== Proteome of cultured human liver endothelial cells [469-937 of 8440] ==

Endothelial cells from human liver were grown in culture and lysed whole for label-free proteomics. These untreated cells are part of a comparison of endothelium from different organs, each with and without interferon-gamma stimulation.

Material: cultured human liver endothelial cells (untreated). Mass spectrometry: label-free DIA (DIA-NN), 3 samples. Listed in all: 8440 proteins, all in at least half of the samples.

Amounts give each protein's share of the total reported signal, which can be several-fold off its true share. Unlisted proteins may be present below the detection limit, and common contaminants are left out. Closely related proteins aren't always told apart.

Endothelial protein C receptor (PROCR): 0.032%; Peptidyl-prolyl cis-trans isomerase FKBP2 (FKBP2): 0.032%; CD44 antigen (CD44): 0.032%; Coatomer subunit alpha (COPA): 0.032%; Non-POU domain-containing octamer-binding protein (NONO): 0.031%; Heterogeneous nuclear ribonucleoprotein L (HNRNPL): 0.031%; V-type proton ATPase 16 kDa proteolipid subunit c (ATP6V0C): 0.031%; Beta-hexosaminidase subunit beta (HEXB): 0.031%; Tubulin beta-2A chain (TUBB2A/TUBB2B): 0.031%; Tumor protein D54 (TPD52L2): 0.031%; Unconventional myosin-Ic (MYO1C): 0.031%; Polyadenylate-binding protein 1 (PABPC1): 0.031%; Serpin B6 (SERPINB6): 0.031%; Small ribosomal subunit protein uS14 (RPS29): 0.031%; Nucleosome assembly protein 1-like 1 (NAP1L1): 0.031%; Obg-like ATPase 1 (OLA1): 0.031%; Tubulin-specific chaperone A (TBCA): 0.031%; Ras GTPase-activating protein-binding protein 1 (G3BP1): 0.031%; PRA1 family protein 3 (ARL6IP5): 0.031%; Contactin-associated protein 1 (CNTNAP1): 0.031%; Ras-related protein Ral-A (RALA): 0.031%.
Complement component 1 Q subcomponent-binding protein, mitochondrial (C1QBP): 0.03%; Early endosome antigen 1 (EEA1): 0.03%; Protein S100-A13 (S100A13): 0.03%; Ezrin (EZR): 0.03%; ATP synthase peripheral stalk subunit OSCP, mitochondrial (ATP5PO): 0.03%; Serine/arginine-rich splicing factor 7 (SRSF7): 0.03%; 14-3-3 protein theta (YWHAQ): 0.03%; Cathepsin Z (CTSZ): 0.03%; Xaa-Pro dipeptidase (PEPD): 0.03%; Transgelin (TAGLN): 0.03%; Growth/differentiation factor 15 (GDF15): 0.03%; F-actin-capping protein subunit alpha-2 (CAPZA2): 0.03%; Clathrin light chain A (CLTA): 0.03%; Nascent polypeptide-associated complex subunit alpha, muscle-specific form (NACA): 0.03%; Aldo-keto reductase family 1 member B1 (AKR1B1): 0.03%; Transmembrane emp24 domain-containing protein 10 (TMED10): 0.03%; Vacuolar protein sorting-associated protein 26A (VPS26A): 0.03%; Spectrin alpha chain, non-erythrocytic 1 (SPTAN1): 0.03%; NPC intracellular cholesterol transporter 2 (NPC2): 0.03%; Matrix Gla protein (MGP): 0.03%; Serine/threonine-protein phosphatase PP1-beta catalytic subunit (PPP1CB): 0.03%.
6-phosphogluconolactonase (PGLS): 0.03%; Acyl-protein thioesterase 1 (LYPLA1): 0.03%; Eukaryotic translation initiation factor 3 subunit K (EIF3K): 0.029%; Spectrin beta chain, non-erythrocytic 1 (SPTBN1): 0.029%; Septin-7 (SEPTIN7): 0.029%; Heat shock 70 kDa protein 4 (HSPA4): 0.029%; EH domain-containing protein 4 (EHD4): 0.029%; Small ribosomal subunit protein uS17 (RPS11): 0.029%; rRNA 2'-O-methyltransferase fibrillarin (FBL): 0.029%; S-formylglutathione hydrolase (ESD): 0.029%; Tensin-1 (TNS1): 0.029%; Procollagen-lysine,2-oxoglutarate 5-dioxygenase 1 (PLOD1): 0.029%; Toll-interacting protein (TOLLIP): 0.029%; Ran-specific GTPase-activating protein (RANBP1): 0.029%; Myoferlin (MYOF): 0.029%; Far upstream element-binding protein 2 (KHSRP): 0.029%; Putative phospholipase B-like 2 (PLBD2): 0.029%; RNA-binding protein FUS (FUS): 0.028%; Histone H2A.Z (H2AZ1/H2AZ2): 0.028%; Protein phosphatase methylesterase 1 (PPME1): 0.028%; Transportin-1 (TNPO1): 0.028%.
Actin-related protein 2/3 complex subunit 5 (ARPC5): 0.028%; Serine/threonine-protein phosphatase 2A catalytic subunit beta isoform (PPP2CB/PPP2CA): 0.028%; DNA-dependent protein kinase catalytic subunit (PRKDC): 0.028%; Glutaredoxin-3 (GLRX3): 0.028%; Aldehyde dehydrogenase, mitochondrial (ALDH2): 0.028%; RNA-binding protein EWS (EWSR1): 0.028%; Exportin-2 (CSE1L): 0.028%; Transmembrane emp24 domain-containing protein 9 (TMED9): 0.028%; ATP synthase F(0) complex subunit f, mitochondrial (ATP5MF): 0.028%; Small nuclear ribonucleoprotein Sm D2 (SNRPD2): 0.028%; Glutamate dehydrogenase 1, mitochondrial (GLUD1): 0.027%; Heterogeneous nuclear ribonucleoprotein H2 (HNRNPH2): 0.027%; Cytochrome c oxidase subunit 6C (COX6C): 0.027%; ATP synthase F(1) complex subunit gamma, mitochondrial (ATP5F1C): 0.027%; Cytochrome c oxidase subunit 7C, mitochondrial (COX7C): 0.027%; Clathrin heavy chain 2 (CLTCL1/CLTC): 0.027%; HLA class I histocompatibility antigen, A alpha chain (HLA-A): 0.027%; Cysteine-rich protein 2 (CRIP2): 0.027%; Far upstream element-binding protein 1 (FUBP1): 0.027%; ATP synthase peripheral stalk subunit d, mitochondrial (ATP5PD): 0.027%; Beta-galactosidase (GLB1): 0.027%.
Peroxiredoxin-4 (PRDX4): 0.027%; Procollagen-lysine,2-oxoglutarate 5-dioxygenase 2 (PLOD2): 0.027%; Sorting nexin-3 (SNX3): 0.027%; Glutamine amidotransferase-like class 1 domain-containing protein 3, mitochondrial (GATD3): 0.027%; U1 small nuclear ribonucleoprotein 70 kDa (SNRNP70): 0.027%; Dolichyl-diphosphooligosaccharide--protein glycosyltransferase subunit DAD1 (DAD1): 0.027%; Dihydropyrimidinase-related protein 4 (DPYSL4): 0.027%; Methionine--tRNA ligase, cytoplasmic (MARS1): 0.027%; Protein transport protein Sec23A (SEC23A): 0.027%; PDZ and LIM domain protein 7 (PDLIM7): 0.026%; Progranulin (GRN): 0.026%; Thioredoxin-like protein 1 (TXNL1): 0.026%; Kynurenine--oxoglutarate transaminase 3 (KYAT3): 0.026%; Thioredoxin reductase 1, cytoplasmic (TXNRD1): 0.026%; Protein CutA (CUTA): 0.026%; RNA-splicing ligase RtcB homolog (RTCB): 0.026%; Annexin A4 (ANXA4): 0.026%; Ras-related C3 botulinum toxin substrate 2 (RAC2): 0.026%; Glycine--tRNA ligase (GARS1): 0.026%; Coatomer subunit beta (COPB1): 0.026%; Guanine nucleotide-binding protein G(I)/G(S)/G(O) subunit gamma-12 (GNG12): 0.026%.
Fatty acid synthase (FASN): 0.026%; Fibulin-1 (FBLN1): 0.026%; Dysferlin (DYSF): 0.026%; Perilipin-3 (PLIN3): 0.026%; UV excision repair protein RAD23 homolog B (RAD23B): 0.026%; ELAV-like protein 1 (ELAVL1): 0.026%; Dolichyl-diphosphooligosaccharide--protein glycosyltransferase subunit STT3A (STT3A): 0.025%; Y-box-binding protein 1 (YBX1): 0.025%; Lamin-B1 (LMNB1): 0.025%; ATP synthase F(1) complex subunit delta, mitochondrial (ATP5F1D): 0.025%; Heterogeneous nuclear ribonucleoprotein U-like protein 2 (HNRNPUL2): 0.025%; Ras suppressor protein 1 (RSU1): 0.025%; AP-2 complex subunit mu (AP2M1): 0.025%; Coronin-1B (CORO1B): 0.025%; NAD(P)H-hydrate epimerase (NAXE): 0.025%; Histone-binding protein RBBP4 (RBBP4/RBBP7): 0.025%; Mitochondrial adenyl nucleotide antiporter SLC25A24 (SLC25A24): 0.025%; Intercellular adhesion molecule 2 (ICAM2): 0.025%; CD151 antigen (CD151): 0.025%; 26S proteasome regulatory subunit 6B (PSMC4): 0.025%; Uroporphyrinogen decarboxylase (UROD): 0.025%.
Thioredoxin domain-containing protein 12 (TXNDC12): 0.025%; Proteasome subunit alpha type-5 (PSMA5): 0.025%; Protein disulfide-isomerase A5 (PDIA5): 0.025%; Brain acid soluble protein 1 (BASP1): 0.025%; Platelet-activating factor acetylhydrolase IB subunit beta (PAFAH1B1): 0.024%; Small ribosomal subunit protein eS24 (RPS24): 0.024%; N-acetyl-D-glucosamine kinase (NAGK): 0.024%; Ribosome-binding protein 1 (RRBP1): 0.024%; AP-2 complex subunit sigma (AP2S1): 0.024%; Procollagen galactosyltransferase 1 (COLGALT1): 0.024%; V-type proton ATPase subunit d 1 (ATP6V0D1): 0.024%; Cytosolic non-specific dipeptidase (CNDP2): 0.024%; Mannosyl-oligosaccharide glucosidase (MOGS): 0.024%; Synaptophysin-like protein 1 (SYPL1): 0.024%; DNA repair nuclease/redox regulator APEX1 (APEX1): 0.024%; Heterogeneous nuclear ribonucleoprotein A/B (HNRNPAB): 0.024%; Splicing factor 3B subunit 1 (SF3B1): 0.024%; Dynactin subunit 2 (DCTN2): 0.024%; Heterogeneous nuclear ribonucleoprotein Q (SYNCRIP): 0.024%; Eukaryotic translation initiation factor 4H (EIF4H): 0.024%; Small nuclear ribonucleoprotein-associated proteins B and B' (SNRPB): 0.024%.
Inosine-5'-monophosphate dehydrogenase 2 (IMPDH2): 0.024%; Farnesyl pyrophosphate synthase (FDPS): 0.024%; Mitogen-activated protein kinase 1 (MAPK1): 0.024%; Poly(U)-binding-splicing factor PUF60 (PUF60): 0.024%; Caldesmon (CALD1): 0.024%; 26S proteasome non-ATPase regulatory subunit 2 (PSMD2): 0.024%; Sarcoplasmic/endoplasmic reticulum calcium ATPase 2 (ATP2A2): 0.023%; ATP-dependent RNA helicase DDX1 (DDX1): 0.023%; Asparagine--tRNA ligase, cytoplasmic (NARS1): 0.023%; Cysteine and glycine-rich protein 1 (CSRP1): 0.023%; Spermidine synthase (SRM): 0.023%; Serine protease 23 (PRSS23): 0.023%; RNA-binding motif protein, X chromosome (RBMX/RBMXL1): 0.023%; Ras-related protein Rab-10 (RAB10): 0.023%; Low molecular weight phosphotyrosine protein phosphatase (ACP1): 0.023%; Lupus La protein (SSB): 0.023%; Small ribosomal subunit protein uS12 (RPS23): 0.023%; Proliferation-associated protein 2G4 (PA2G4): 0.023%; Proteasome subunit alpha type-6 (PSMA6): 0.023%; Inhibitor of nuclear factor kappa-B kinase-interacting protein (IKBIP): 0.023%; eIF5-mimic protein 2 (BZW1): 0.023%.
Spermatid perinuclear RNA-binding protein (STRBP): 0.023%; Non-selective voltage-gated ion channel VDAC3 (VDAC3): 0.023%; Reticulocalbin-3 (RCN3): 0.023%; Eukaryotic translation initiation factor 3 subunit H (EIF3H): 0.023%; Heterogeneous nuclear ribonucleoprotein F (HNRNPF): 0.022%; RNA-binding protein 3 (RBM3): 0.022%; MARCKS-related protein (MARCKSL1): 0.022%; GTP:AMP phosphotransferase AK3, mitochondrial (AK3): 0.022%; Protein SEC13 homolog (SEC13): 0.022%; Lamin-B2 (LMNB2): 0.022%; Endothelial differentiation-related factor 1 (EDF1): 0.022%; Cytosol aminopeptidase (LAP3): 0.022%; 26S proteasome regulatory subunit 7 (PSMC2): 0.022%; Fructose-2,6-bisphosphatase TIGAR (TIGAR): 0.022%; Radixin (RDX): 0.022%; Prolyl 4-hydroxylase subunit alpha-2 (P4HA2): 0.022%; Glyoxalase domain-containing protein 4 (GLOD4): 0.022%; Lysosomal alpha-glucosidase (GAA): 0.022%; Guanine nucleotide-binding protein G(I)/G(S)/G(T) subunit beta-1 (GNB1): 0.022%; Serine/threonine-protein kinase PAK 2 (PAK2): 0.022%; Latexin (LXN): 0.022%.
Protein S100-A16 (S100A16): 0.022%; Pirin (PIR): 0.022%; Myosin-14 (MYH14): 0.022%; Ubiquitin carboxyl-terminal hydrolase 5 (USP5): 0.022%; Heterogeneous nuclear ribonucleoprotein A0 (HNRNPA0): 0.022%; Calponin-2 (CNN2): 0.022%; U6 snRNA-associated Sm-like protein LSm3 (LSM3): 0.021%; Leukotriene A-4 hydrolase (LTA4H): 0.021%; Eukaryotic translation initiation factor 2 subunit 2 (EIF2S2): 0.021%; Puromycin-sensitive aminopeptidase (NPEPPS): 0.021%; Astrocytic phosphoprotein PEA-15 (PEA15): 0.021%; AP-2 complex subunit beta (AP2B1): 0.021%; Eukaryotic translation initiation factor 3 subunit C (EIF3C): 0.021%; Probable ATP-dependent RNA helicase DDX5 (DDX5): 0.021%; Signal peptidase complex catalytic subunit SEC11A (SEC11A): 0.021%; Sodium/potassium-transporting ATPase subunit beta-3 (ATP1B3): 0.021%; Adenylosuccinate synthetase isozyme 2 (ADSS2): 0.021%; Golgin subfamily A member 4 (GOLGA4): 0.021%; Serine hydroxymethyltransferase, mitochondrial (SHMT2): 0.021%; Probable ATP-dependent RNA helicase DDX17 (DDX17): 0.021%; 1,4-alpha-glucan-branching enzyme (GBE1): 0.021%.
Transmembrane protein 43 (TMEM43): 0.021%; Biglycan (BGN): 0.021%; MYG1 exonuclease (MYG1): 0.021%; Bifunctional phosphoribosylaminoimidazole carboxylase/phosphoribosylaminoimidazole succinocarboxamide synthetase (PAICS): 0.021%; Acetyl-CoA acetyltransferase, mitochondrial (ACAT1): 0.021%; Heterogeneous nuclear ribonucleoprotein R (HNRNPR): 0.021%; Eukaryotic peptide chain release factor subunit 1 (ETF1): 0.021%; Isoleucine--tRNA ligase, cytoplasmic (IARS1): 0.021%; Dihydrolipoyllysine-residue succinyltransferase component of 2-oxoglutarate dehydrogenase complex, mitochondrial (DLST): 0.02%; Junctional adhesion molecule A (F11R): 0.02%; Protein Niban 2 (NIBAN2): 0.02%; Bleomycin hydrolase (BLMH): 0.02%; RNA transcription, translation and transport factor protein (RTRAF): 0.02%; 26S proteasome regulatory subunit 6A (PSMC3): 0.02%; Catenin alpha-1 (CTNNA1): 0.02%; Calpain-1 catalytic subunit (CAPN1): 0.02%; ATP-dependent 6-phosphofructokinase, liver type (PFKL): 0.02%; Ras-related protein Rab-5C (RAB5C): 0.02%; Multifunctional procollagen lysine hydroxylase and glycosyltransferase LH3 (PLOD3): 0.02%; Small nuclear ribonucleoprotein Sm D3 (SNRPD3): 0.02%; Electron transfer flavoprotein subunit beta (ETFB): 0.02%.
Complement decay-accelerating factor (CD55): 0.02%; Vesicle-associated membrane protein 5 (VAMP5): 0.02%; Persulfide dioxygenase ETHE1, mitochondrial (ETHE1): 0.02%; Dynamin-1-like protein (DNM1L): 0.02%; Complement component C1q receptor (CD93): 0.02%; Torsin-1A-interacting protein 1 (TOR1AIP1): 0.02%; 3-hydroxyacyl-CoA dehydrogenase type-2 (HSD17B10): 0.02%; Delta-1-pyrroline-5-carboxylate synthase (ALDH18A1): 0.02%; Myosin-10 (MYH10): 0.02%; Alcohol dehydrogenase class-3 (ADH5): 0.02%; Phosphopentomutase (PGM2): 0.02%; Ubiquitin recognition factor in ER-associated degradation protein 1 (UFD1): 0.02%; Protein CDV3 homolog (CDV3): 0.02%; Proteasome subunit alpha type-3 (PSMA3): 0.02%; Ubiquitin thioesterase OTUB1 (OTUB1): 0.02%; Vigilin (HDLBP): 0.02%; Mesencephalic astrocyte-derived neurotrophic factor (MANF): 0.02%; Dynein light chain 1, cytoplasmic (DYNLL1): 0.02%; Charged multivesicular body protein 3 (CHMP3): 0.02%; Regulator of chromosome condensation (RCC1): 0.019%; Beta-centractin (ACTR1B/ACTR1A): 0.019%.
Serine/threonine-protein phosphatase PP1-alpha catalytic subunit (PPP1CA): 0.019%; Peptidyl-prolyl cis-trans isomerase FKBP9 (FKBP9): 0.019%; Elongin-B (ELOB): 0.019%; Cytochrome b-c1 complex subunit Rieske, mitochondrial (UQCRFS1): 0.019%; Lipoma-preferred partner (LPP): 0.019%; S-phase kinase-associated protein 1 (SKP1): 0.019%; AP-2 complex subunit alpha-1 (AP2A1): 0.019%; Cleavage and polyadenylation specificity factor subunit 5 (NUDT21): 0.019%; Isocitrate dehydrogenase [NADP], mitochondrial (IDH2): 0.019%; Microtubule-associated protein 1 light chain 3 alpha (MAP1LC3A): 0.019%; Prolyl 4-hydroxylase subunit alpha-1 (P4HA1): 0.019%; Vacuolar protein sorting-associated protein VTA1 homolog (VTA1): 0.019%; Cadherin-5 (CDH5): 0.019%; RuvB-like 1 (RUVBL1): 0.019%; Signal recognition particle 14 kDa protein (SRP14): 0.019%; PDZ and LIM domain protein 3 (PDLIM3): 0.019%; ATPase GET3 (GET3): 0.019%; Guanine nucleotide-binding protein G(I)/G(S)/G(T) subunit beta-2 (GNB2): 0.019%; Collagen alpha-1(IV) chain (COL4A1): 0.019%; SERPINE1 mRNA-binding protein 1 (SERBP1): 0.019%; Carbonyl reductase [NADPH] 1 (CBR1): 0.019%.
N-sulphoglucosamine sulphohydrolase (SGSH): 0.019%; Proliferating cell nuclear antigen (PCNA): 0.019%; EF-hand domain-containing protein D2 (EFHD2): 0.019%; Valine--tRNA ligase (VARS1): 0.019%; Protein canopy homolog 2 (CNPY2): 0.019%; Copine-1 (CPNE1): 0.019%; Biorientation of chromosomes in cell division protein 1-like 1 (BOD1L1): 0.019%; Oxaloacetate tautomerase FAHD1, mitochondrial (FAHD1): 0.019%; Galectin-3 (LGALS3): 0.019%; Vacuolar protein sorting-associated protein 35 (VPS35): 0.019%; Procathepsin L (CTSL): 0.019%; Extended synaptotagmin-1 (ESYT1): 0.019%; Cullin-associated NEDD8-dissociated protein 1 (CAND1): 0.019%; Beta-hexosaminidase subunit alpha (HEXA): 0.019%; 26S proteasome non-ATPase regulatory subunit 8 (PSMD8): 0.019%; Peroxidasin homolog (PXDN): 0.019%; Dolichyl-diphosphooligosaccharide--protein glycosyltransferase subunit 2 (RPN2): 0.019%; Oligosaccharyltransferase complex subunit OSTC (OSTC): 0.019%; Hepatoma-derived growth factor (HDGF): 0.019%; Actin-related protein 2/3 complex subunit 5-like protein (ARPC5L): 0.019%; Insulin-like growth factor-binding protein 7 (IGFBP7): 0.019%.
Puromycin-sensitive aminopeptidase-like protein (NPEPPSL1/NPEPPS): 0.019%; Membrane-associated progesterone receptor component 1 (PGRMC1): 0.019%; Eukaryotic translation initiation factor 2 subunit 3 (EIF2S3): 0.019%; Histone H2A type 2-C (H2AC20/H2AC18): 0.019%; Putative small nuclear ribonucleoprotein G-like protein 15 (SNRPGP15/SNRPG): 0.019%; Golgi apparatus protein 1 (GLG1): 0.019%; Alpha-centractin (ACTR1A): 0.019%; Syntaxin-12 (STX12): 0.019%; Bifunctional glutamate/proline--tRNA ligase (EPRS1): 0.018%; Beta-2-syntrophin (SNTB2): 0.018%; Eukaryotic translation initiation factor 4B (EIF4B): 0.018%; Proteasome subunit beta type-4 (PSMB4): 0.018%; Aminoacyl tRNA synthase complex-interacting multifunctional protein 2 (AIMP2): 0.018%; RNA-binding protein Raly (RALY): 0.018%; Vasodilator-stimulated phosphoprotein (VASP): 0.018%; Nuclear pore complex protein Nup93 (NUP93): 0.018%; Spliceosome RNA helicase DDX39B (DDX39B): 0.018%; Nucleobindin-2 (NUCB2): 0.018%; Catenin delta-1 (CTNND1): 0.018%; Dolichol-phosphate mannosyltransferase subunit 1 (DPM1): 0.018%; Ubiquitin-fold modifier 1 (UFM1): 0.018%.
Programmed cell death protein 6 (PDCD6): 0.018%; Mitochondrial import inner membrane translocase subunit Tim13 (TIMM13): 0.018%; Protein phosphatase 1 regulatory subunit 14B (PPP1R14B): 0.018%; Laminin subunit beta-1 (LAMB1): 0.018%; Serine/threonine-protein phosphatase PP1-gamma catalytic subunit (PPP1CC/PPP1CA/PPP1CB): 0.018%; 26S proteasome regulatory subunit 10B (PSMC6): 0.018%; Pituitary tumor-transforming gene 1 protein-interacting protein (PTTG1IP): 0.018%; Signal recognition particle 9 kDa protein (SRP9): 0.018%; Ribosomal L1 domain-containing protein 1 (RSL1D1): 0.018%; Quinone oxidoreductase PIG3 (TP53I3): 0.018%; NADPH:adrenodoxin oxidoreductase, mitochondrial (FDXR): 0.018%; THO complex subunit 4 (ALYREF): 0.018%; Cytochrome c (CYCS): 0.018%; Ribosomal protein eS27-like (RPS27L): 0.018%; Secernin-1 (SCRN1): 0.018%; Succinate--CoA ligase [ADP/GDP-forming] subunit alpha, mitochondrial (SUCLG1): 0.018%; Four and a half LIM domains protein 2 (FHL2): 0.018%; Periostin (POSTN): 0.018%; Aminoacyl tRNA synthase complex-interacting multifunctional protein 1 (AIMP1): 0.018%; Dihydrolipoyl dehydrogenase, mitochondrial (DLD): 0.018%; Matrin-3 (MATR3): 0.018%.
Glycogen phosphorylase, brain form (PYGB): 0.018%; Eukaryotic translation initiation factor 5B (EIF5B): 0.018%; Integrin alpha-V (ITGAV): 0.018%; cAMP-dependent protein kinase type I-alpha regulatory subunit (PRKAR1A): 0.018%; Platelet-activating factor acetylhydrolase IB subunit alpha1 (PAFAH1B3): 0.018%; Tubulin beta-3 chain (TUBB3): 0.018%; Eukaryotic translation initiation factor 4 gamma 1 (EIF4G1): 0.018%; C-1-tetrahydrofolate synthase, cytoplasmic (MTHFD1): 0.018%; Serine--tRNA ligase, cytoplasmic (SARS1): 0.018%; 2,4-dienoyl-CoA reductase [(3E)-enoyl-CoA-producing], mitochondrial (DECR1): 0.018%; LIM and senescent cell antigen-like-containing domain protein 1 (LIMS1): 0.018%; Bifunctional 3'-phosphoadenosine 5'-phosphosulfate synthase 2 (PAPSS2): 0.018%; Cofilin-2 (CFL2): 0.018%; Adaptin ear-binding coat-associated protein 2 (NECAP2): 0.018%; Tropomyosin alpha-1 chain (TPM1): 0.017%; Heme oxygenase 2 (HMOX2): 0.017%; Stomatin-like protein 2, mitochondrial (STOML2): 0.017%; Importin-5 (IPO5): 0.017%; Proteasomal ubiquitin receptor ADRM1 (ADRM1): 0.017%; Small COPII coat GTPase SAR1A (SAR1A): 0.017%; Clathrin light chain B (CLTB): 0.017%.
Glutaredoxin-1 (GLRX): 0.017%; UDP-glucose:glycoprotein glucosyltransferase 1 (UGGT1): 0.017%; Fermitin family homolog 3 (FERMT3): 0.017%; SAP domain-containing ribonucleoprotein (SARNP): 0.017%; ATP-dependent DNA helicase Q1 (RECQL): 0.017%; Adapter SH3BGRL (SH3BGRL): 0.017%; Catenin alpha-2 (CTNNA2/CTNNA1): 0.017%; Y-box-binding protein 3 (YBX3): 0.017%; Prolyl 3-hydroxylase 1 (P3H1): 0.017%; Eukaryotic translation initiation factor 3 subunit F (EIF3F): 0.017%; Mitogen-activated protein kinase 3 (MAPK3): 0.017%; Receptor expression-enhancing protein 5 (REEP5): 0.017%; Ras-related protein Rab-11B (RAB11B): 0.017%; S-adenosylmethionine synthase isoform type-2 (MAT2A): 0.017%; Prefoldin subunit 6 (PFDN6): 0.017%; Clusterin (CLU): 0.017%; Glutathione reductase, mitochondrial (GSR): 0.017%; 26S proteasome non-ATPase regulatory subunit 7 (PSMD7): 0.017%; U6 snRNA-associated Sm-like protein LSm4 (LSM4): 0.017%; Aspartate--tRNA ligase, cytoplasmic (DARS1): 0.017%; Pre-mRNA-processing factor 19 (PRPF19): 0.017%.
Ubiquitin-conjugating enzyme E2 K (UBE2K): 0.017%; 26S proteasome non-ATPase regulatory subunit 13 (PSMD13): 0.017%; Laminin subunit gamma-1 (LAMC1): 0.017%; Matrix metalloproteinase-14 (MMP14): 0.017%; Filamin-binding LIM protein 1 (FBLIM1): 0.017%; Very long-chain specific acyl-CoA dehydrogenase, mitochondrial (ACADVL): 0.017%; Proteasome subunit beta type-7 (PSMB7): 0.017%; Proteasome subunit beta type-6 (PSMB6): 0.017%; Eukaryotic translation initiation factor 2 subunit 1 (EIF2S1): 0.017%; Septin-9 (SEPTIN9): 0.017%; Ubiquitin-conjugating enzyme E2 D3 (UBE2D3/UBE2D2): 0.017%; Adapter molecule crk (CRK): 0.017%; Protein AHNAK2 (AHNAK2): 0.017%; Membrane-associated progesterone receptor component 2 (PGRMC2): 0.017%; Tropomodulin-3 (TMOD3): 0.017%; Scaffold protein ILK (ILK): 0.017%; Coatomer subunit zeta-1 (COPZ1): 0.017%; ATP synthase peripheral stalk subunit b, mitochondrial (ATP5PB): 0.017%; General vesicular transport factor p115 (USO1): 0.017%; Transforming growth factor-beta-induced protein ig-h3 (TGFBI): 0.017%; Putative hydrolase DDAH2 (DDAH2): 0.016%.
Ras-related protein Rab-1B (RAB1B): 0.016%; Leucine--tRNA ligase, cytoplasmic (LARS1): 0.016%; RuvB-like 2 (RUVBL2): 0.016%; N-alpha-acetyltransferase 15, NatA auxiliary subunit (NAA15): 0.016%; Sideroflexin-3 (SFXN3): 0.016%; Rab GDP dissociation inhibitor alpha (GDI1): 0.016%; Heme oxygenase 1 (HMOX1): 0.016%; V-type proton ATPase catalytic subunit A (ATP6V1A): 0.016%; Oligoribonuclease, mitochondrial (REXO2): 0.016%; 26S proteasome non-ATPase regulatory subunit 1 (PSMD1): 0.016%; Aminopeptidase B (RNPEP): 0.016%; Adenylate kinase isoenzyme 1 (AK1): 0.016%; Leucine-rich PPR motif-containing protein, mitochondrial (LRPPRC): 0.016%; Integrin alpha-2 (ITGA2): 0.016%; RNA-binding protein with serine-rich domain 1 (RNPS1): 0.016%; Calpastatin (CAST): 0.016%; Proteasome subunit beta type-3 (PSMB3): 0.016%; Splicing factor U2AF 35 kDa subunit (U2AF1): 0.016%; NEDD8-conjugating enzyme Ubc12 (UBE2M): 0.016%; Collagen alpha-3(VI) chain (COL6A3): 0.016%; cAMP-dependent protein kinase catalytic subunit alpha (PRKACA/PRKACB): 0.016%.
ATP synthase F(0) complex subunit a (MT-ATP6): 0.016%; DnaJ homolog subfamily C member 3 (DNAJC3): 0.016%; Syntenin-1 (SDCBP): 0.016%; Transient receptor potential cation channel subfamily V member 2 (TRPV2): 0.016%; Importin subunit alpha-4 (KPNA3): 0.016%; Vesicle-fusing ATPase (NSF): 0.016%; Eukaryotic translation initiation factor 3 subunit A (EIF3A): 0.016%; Eukaryotic translation initiation factor 3 subunit E (EIF3E): 0.016%; Endophilin-A2 (SH3GL1): 0.016%; Large ribosomal subunit protein eL42 (RPL36A/RPL36AL): 0.016%; Jupiter microtubule associated homolog 1 (JPT1): 0.016%; Cytochrome c oxidase subunit 5A, mitochondrial (COX5A): 0.016%; Collagen alpha-2(I) chain (COL1A2): 0.016%; Nucleosome assembly protein 1-like 4 (NAP1L4): 0.016%; 26S proteasome non-ATPase regulatory subunit 6 (PSMD6): 0.016%; Annexin A3 (ANXA3): 0.016%; Sister chromatid cohesion protein PDS5 homolog A (PDS5A): 0.016%; Signal transducer and activator of transcription 1-alpha/beta (STAT1): 0.016%; Glutamine--tRNA ligase (QARS1): 0.016%; Histone H1.0 (H1-0): 0.016%; Galactokinase (GALK1): 0.016%.
RNA-binding protein 14 (RBM14): 0.016%; Serine-threonine kinase receptor-associated protein (STRAP): 0.015%; Nuclear ubiquitous casein and cyclin-dependent kinase substrate 1 (NUCKS1): 0.015%; Importin subunit alpha-7 (KPNA6): 0.015%; Catenin beta-1 (CTNNB1): 0.015%; Multimerin-2 (MMRN2): 0.015%; Tyrosine--tRNA ligase, cytoplasmic (YARS1): 0.015%; Bifunctional purine biosynthesis protein ATIC (ATIC): 0.015%; Sideroflexin-1 (SFXN1): 0.015%; Protein ERGIC-53 (LMAN1): 0.015%; Alpha-aminoadipic semialdehyde dehydrogenase (ALDH7A1): 0.015%; Histone deacetylase complex subunit SAP18 (SAP18): 0.015%; PRA1 family protein 2 (PRAF2): 0.015%; Glycogenin-1 (GYG1): 0.015%; Sorting nexin-12 (SNX12): 0.015%; Methylmalonate-semialdehyde/malonate-semialdehyde dehydrogenase [acylating], mitochondrial (ALDH6A1): 0.015%; Heterochromatin protein 1-binding protein 3 (HP1BP3): 0.015%; Peptidyl-prolyl cis-trans isomerase FKBP3 (FKBP3): 0.015%; Arginine--tRNA ligase, cytoplasmic (RARS1): 0.015%; Tubulin beta-4B chain (TUBB4B/TUBB2A/TUBB2B): 0.015%; Immediate early response 3-interacting protein 1 (IER3IP1): 0.015%.
ADP-ribosylation factor-like protein 8B (ARL8B): 0.015%; ADP-ribosylation factor-like protein 3 (ARL3): 0.015%; Eukaryotic translation initiation factor 4E (EIF4E): 0.015%; Podocalyxin (PODXL): 0.015%; Splicing factor U2AF 65 kDa subunit (U2AF2): 0.015%; Protein-L-isoaspartate(D-aspartate) O-methyltransferase (PCMT1): 0.015%; A-kinase anchor protein 12 (AKAP12): 0.015%.